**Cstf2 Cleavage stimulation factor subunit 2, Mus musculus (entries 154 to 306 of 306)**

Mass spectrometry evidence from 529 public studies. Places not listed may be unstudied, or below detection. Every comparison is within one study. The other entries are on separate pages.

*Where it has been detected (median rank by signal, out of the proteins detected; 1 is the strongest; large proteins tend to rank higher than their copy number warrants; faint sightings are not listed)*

kidney tubules — no. 2100 of 6100 (2 studies, 1600 to 2500)
cortical cultures — no. 1400 of 2700 (2 studies, 350 to 2400)
small intestine — no. 2100 of 6000 (2 studies, 1900 to 2200)
RAW264.7 cells (Mus musculus with Streptococcus suis) — no. 1500 of 2800 (1 study)
LLC cells — no. 2000 of 5500 (1 study)
KPK cells — no. 1700 of 3700 (1 study)
lung — no. 2200 of 6300 (13 studies, middle half 1800 to 2500)
CLU177 cells — no. 1800 of 4100 (1 study)
stomach — no. 2500 of 7700 (3 studies, 2200 to 2500)
hippocampal neurons — no. 2400 of 7300 (2 studies)
activated CD4+ T cells — no. 1900 of 4600 (2 studies, 1800 to 2100)
reprogrammed hepatocytes — no. 1800 of 3800 (1 study)
forebrain — no. 2500 of 7600 (1 study)
podocytes — no. 2500 of 7400 (1 study)
hippocampal CA pyramidal cell layer — no. 1800 of 3800 (1 study)
gonadal white adipocytes — no. 2600 of 7600 (1 study)
Hoxb8-FL cells — no. 1500 of 2600 (1 study)
IMG microglial cells — no. 2600 of 7700 (2 studies, 2200 to 3000)
Hepa 1-6 cells — no. 2300 of 6100 (2 studies, 2200 to 2500)
MEF cells — no. 2100 of 5100 (1 study)
adipose tissue — no. 2400 of 6500 (1 study)
late 1-cell embryo — no. 2200 of 5200 (2 studies, 1300 to 3000)
gonadal adipose tissue — no. 2400 of 6400 (1 study)
cortical GFP-negative cells — no. 1900 of 3900 (2 studies, 1400 to 2400)
blood basophils — no. 1900 of 3700 (1 study)
jejunum — no. 2300 of 5400 (3 studies, 1900 to 2300)
late 2-cell embryo — no. 2300 of 5200 (2 studies, 1600 to 3000)
colon epithelial cells — no. 2400 of 5800 (4 studies, 970 to 5200)
pancreatic cancer organoids — no. 2200 of 5100 (1 study)
lung neutrophils — no. 1900 of 3800 (1 study)
cerebral cortex — no. 2600 of 6900 (6 studies, 1600 to 4400)
spinal cord — no. 1900 of 3500 (3 studies, 1300 to 3500)
cortex — no. 2400 of 5400 (2 studies, 2100 to 2600)
kidney glomerulus — no. 3000 of 8800 (1 study)
muscle satellite cells — no. 1700 of 2700 (1 study)
sublingual gland — no. 2000 of 3900 (1 study)
liver — no. 2400 of 5600 (52 studies, middle half 2000 to 2700)
hippocampus — no. 2500 of 5800 (19 studies, middle half 2400 to 3300)
pericytes — no. 2300 of 5000 (1 study)
cerebral microvessels — no. 1600 of 2300 (1 study)
prefrontal cortex — no. 2700 of 6200 (3 studies, 2600 to 4100)
skeletal muscle — no. 3000 of 7500 (2 studies, 2000 to 4000)
retina — no. 2300 of 4600 (8 studies, middle half 1800 to 3000)
kidney — no. 2800 of 6300 (14 studies, middle half 2400 to 3400)
Hoxb8-derived macrophages — no. 2500 of 5100 (2 studies)
bone marrow neutrophils — no. 2300 of 4000 (3 studies, 1300 to 2600)
cortico-hippocampal neurons — no. 2200 of 4000 (1 study)
primary neurons — no. 3400 of 9200 (1 study)
hypothalamus — no. 2800 of 6300 (3 studies, 2800 to 3100)
spinal cord stem cell cultures — no. 2500 of 4900 (1 study)
cortical cultures (Mus musculus with Human alphaherpesvirus 1) — no. 2300 of 4100 (1 study)
pancreas — no. 3100 of 7400 (2 studies, 1900 to 4300)
brain — no. 2800 of 5800 (29 studies, middle half 2100 to 3200)
cultured microglia — no. 3000 of 7000 (1 study)
aorta — no. 2500 of 4800 (1 study)
subcutaneous white adipose tissue — no. 2800 of 5900 (2 studies, 2500 to 3100)
brain endothelial cells — no. 2400 of 4300 (1 study)
heart left ventricle — no. 2400 of 4200 (1 study)
T-cell blasts — no. 2400 of 4100 (1 study)
bone marrow-derived dendritic cells — no. 2100 of 3200 (1 study)
submandibular gland — no. 2400 of 3900 (1 study)
embryo head — no. 3300 of 7400 (1 study)
midbrain — no. 2800 of 5100 (1 study)
striatum — no. 3000 of 5700 (7 studies, 1700 to 3700)
brown adipose tissue — no. 2700 of 4700 (1 study)
heart — no. 2800 of 4900 (14 studies, middle half 2600 to 3200)
thalamus — no. 3800 of 8800 (1 study)
bone marrow inflammatory monocytes — no. 3400 of 6700 (1 study)
preosteoclasts — no. 3100 of 5600 (1 study)
left ventricle — no. 2900 of 5100 (2 studies, 2200 to 3600)
soleus muscle — no. 2700 of 4200 (1 study)
sperm — no. 2700 of 4200 (1 study)
peritoneal macrophages — no. 3600 of 6800 (1 study)
quadriceps muscle — no. 2800 of 4000 (1 study)
cecum — no. 2800 of 4200 (1 study)
B16 cells — no. 3300 of 5600 (1 study)
right ventricle — no. 3100 of 4900 (3 studies, 2300 to 3600)
left atrium — no. 3300 of 5500 (1 study)
thoracic aorta — no. 4100 of 7900 (1 study)
nucleus accumbens — no. 3400 of 5400 (1 study)
splenic red pulp macrophages — no. 3800 of 6400 (1 study)
corpus callosum — no. 3400 of 5100 (2 studies, 3100 to 3800)
right atrium — no. 3600 of 5500 (1 study)
diaphragm — no. 3900 of 6100 (1 study)
paw skin — no. 4300 of 6900 (2 studies, 4200 to 4500)
sciatic nerve — no. 4800 of 7000 (3 studies, 2000 to 5000)

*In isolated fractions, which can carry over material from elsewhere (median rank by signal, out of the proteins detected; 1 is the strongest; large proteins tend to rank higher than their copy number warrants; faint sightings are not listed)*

brain, nucleus — no. 180 of 3100 (1 study)
liver, nucleus — no. 170 of 2800 (1 study)
brain, pericentric heterochromatin — no. 190 of 2800 (1 study)
pluripotent stem cells, chromatin — no. 360 of 5600 (1 study)
iKras PDAC cells, RNA-bound proteins (OOPS interface) — no. 230 of 2200 (1 study)
liver, pericentric heterochromatin — no. 240 of 2100 (1 study)
C2C12 cells, nucleus — no. 420 of 5800 (1 study)
embryonic fibroblasts, chromatin gradient fraction 2 — no. 260 of 1900 (1 study)
embryonic fibroblasts, chromatin gradient fraction 3 — no. 200 of 990 (1 study)
iKras PDAC cells, OOPS organic phase — no. 360 of 2600 (1 study)
embryonic fibroblasts, chromatin gradient fraction 4 — no. 310 of 1900 (1 study)
embryonic stem cells, chromatin — no. 620 of 5400 (2 studies, 300 to 940)
embryonic stem cells, nuclear extract — no. 500 of 3200 (2 studies, 370 to 630)
embryonic stem cells, nucleus — no. 720 of 5400 (2 studies, 430 to 1000)
mesothelial cells, cytosol — no. 850 of 4200 (1 study)
liver, extracellular matrix — no. 810 of 2800 (1 study)
bone marrow, membranes — no. 1400 of 8500 (1 study)
mesothelial cells, membranes — no. 1300 of 6000 (1 study)
stem cells, chromatin — no. 1200 of 4300 (1 study)
small intestinal epithelial cells, cytosol — no. 1300 of 4900 (1 study)
small intestinal epithelial cells, membranes — no. 1800 of 6400 (1 study)
bone marrow, cytoplasm — no. 1900 of 7300 (1 study)
C2C12 cells, cytoplasm — no. 2000 of 6900 (1 study)

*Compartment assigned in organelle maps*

nucleus — liver, RAW264.7 cells
nucleus, non-chromatin — E14TG2a cells

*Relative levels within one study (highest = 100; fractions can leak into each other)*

microglia 100, BV-2 cells 19, cultured microglia 17
kidney 100, liver 99, large intestine 98, small intestine 76, down to spleen 42
fractions of neural stem cells: nucleus 100, whole 41, cytosol 34

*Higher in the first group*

CYLD-deficient vs wild-type, day 3 of reprogramming — mouse embryonic fibroblasts and early iPSC colonies during reprogramming with Yamanaka factors — 3-fold (n=3)
CYLD-deficient vs wild-type, day 4 of reprogramming — mouse embryonic fibroblasts and early iPSC colonies during reprogramming with Yamanaka factors — 4.3-fold (n=3)
day 3 vs day 0 of reprogramming, CYLD-deficient — mouse embryonic fibroblasts and early iPSC colonies during reprogramming with Yamanaka factors — 3.4-fold (n=3)
cycloheximide (12 h) vs untreated (12 h) — cultured early preimplantation embryos of mice — 2-fold (n=2)
high-fat diet-induced obesity vs chow-fed control — inguinal white adipose tissue of adult male C57BL/6J mice — 1.8-fold (n=5)
wild-type Citrobacter rodentium infection vs uninfected — intestinal epithelial cells isolated from the colon of mice — 1.5-fold (n=2)
Pkp2 conditional knockout vs control — right ventricle of mice — 1.3-fold (n=5)

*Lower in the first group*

low-quality vs standard-quality feeder layer, medium at 16 h — conditioned medium of lethally irradiated mouse 3T3-J2 fibroblast feeder cells — 2.4-fold (n=3)
anti-CD40 (40 h) vs naive — B cells purified from lymph nodes of adult C57BL/6 mice — 1.5-fold (n=3)
anti-IgM (40 h) vs naive — B cells purified from lymph nodes of adult C57BL/6 mice — 1.8-fold (n=3)
anti-IgM + anti-CD40 (40 h) vs naive — B cells purified from lymph nodes of adult C57BL/6 mice — 1.8-fold (n=3)
untreated culture for 12 h vs 0 h — cultured early preimplantation embryos of mice — 2.1-fold (n=2)
day 4 neutrophils vs day 0 progenitors, control cells — neutrophils differentiated from mouse Hoxb8 cells for 4 days vs mouse Hoxb8 cell-derived progenitors, before differentiation — 2.1-fold (n=3)
differentiated enterocyte-like state (Wnt inhibition with IWP-2) vs crypt-like state (Wnt stimulation with CHIR99021) — mini-gut organoids grown from mouse Lgr5+ intestinal stem cells in Matrigel — 1.5-fold (n=3)
differentiated (Wnt inhibition, IWP-2) vs crypt-like (Wnt stimulation, CHIR99021) — mini-gut organoids grown in Matrigel from mouse Lgr5+ intestinal stem cells — 1.5-fold (n=3)
Slc6a6 (TauT) knockout vs wild type — Lin-negative leukemia stem cells sorted from spleens of leukemic mice — 2.6-fold (n=5)
tirapazamine-resistant subline (kept in 5 µM tirapazamine) vs parental line — mouse MH22a hepatoma cells — 1.3-fold (n=3)
postnatal day 15 vs day 10 — oocytes isolated from mouse ovaries — 1.7-fold (n=6)
24 h 2D culture of primary hepatocytes vs whole liver — primary hepatocytes isolated from liver of adult male C57BL/6NTac mice and 2D-cultured vs liver of adult male C57BL/6NTac mice — 2.1-fold (n=8)
DMXAA (4 h) vs DMSO — serum-free conditioned medium of mouse RAW264.7 macrophage cells — 1.8-fold (n=3)
Mov10l1 conditional knockout vs littermate control — testes of adult mice — 2.2-fold (n=5)

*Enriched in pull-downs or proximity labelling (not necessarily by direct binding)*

UV cross-linked vs non-cross-linked, R6/2 model — RNA-bound peptides from brain cells of 12-week-old wild-type and R6/2 Huntington's disease model mice — 100-fold (n=5)
anti-mVenus IP of CPEB1-mVenus vs IgG control IP — immunoprecipitates from mouse C2C12 myoblasts transfected with CPEB1-mVenus — quantified only in WT CPEB1 IP (n=2)
anti-mVenus IP of CPEB1 (T171A, S177A)-mVenus vs IgG control IP — immunoprecipitates from mouse C2C12 myoblasts transfected with CPEB1 (T171A, S177A)-mVenus — quantified only in Mutant CPEB1 IP (n=2)
biotin-labelled p300 proximity pull-down vs no-biotin control — streptavidin pull-downs from mouse embryonic stem cells expressing a p300 proximity-labelling fusion — quantified only in Plus biotin (n=6)
EU-labelled vs no-EU control, 0 h of NANOG degradation — EU-RNA click-chemistry pull-downs from mouse embryonic stem cells — 5.2-fold (n=3)
EU-labelled vs no-EU control, 2 h of NANOG degradation — EU-RNA click-chemistry pull-downs from mouse embryonic stem cells — 3.1-fold (n=3)
EU-labelled vs no-EU control, 6 h of NANOG degradation — EU-RNA click-chemistry pull-downs from mouse embryonic stem cells — 5.7-fold (n=3)
anti-ARGLU1 pull-down vs IgG, both vehicle-treated — RIME antibody pull-downs from mouse Neuro-2a cells — quantified only in ARGLU1 vehicle (n=2)
anti-ARGLU1 pull-down vs IgG, both dexamethasone-treated — RIME antibody pull-downs from mouse Neuro-2a cells — quantified only in ARGLU1 dexamethasone (n=2)
BIN1 isoform 1-TurboID vs cytosolic TurboID proximity labeling — streptavidin pull-downs of TurboID-biotinylated proteins from mouse N2a neuroblastoma cells stably expressing TurboID, labelled with 50 µM biotin for 30 min — 2.5-fold (n=3)

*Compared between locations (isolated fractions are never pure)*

brain capillary fraction vs whole brain lysate — Mus musculus — 2.4-fold higher (n=4)
GFP-positive interneurons vs GFP-negative cells, both sham — Mus musculus — 2-fold higher (n=6)
dentate gyrus granule cells vs CA pyramidal cells — Mus musculus — 1.9-fold higher (n=2)
nuclear extract vs cytosolic fraction — fractions of E14 mouse embryonic stem cells — 3.7-fold higher (n=2)
lung vs liver, ZT7 — Mus musculus nuclear extract — 1.9-fold lower (n=3)
nucleus vs whole cell input — mouse neural stem cells — 2.5-fold higher (n=4)
nucleus vs cytosol — mouse neural stem cells — 2.9-fold higher (n=4)

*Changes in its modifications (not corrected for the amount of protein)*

S154 phosphorylation (Q8BIQ5): JAK2 V617F vs wild-type JAK2, both untreated — mouse Ba/F3 pro-B cells expressing JAK2 — quantified only in V617F untreated (n=4)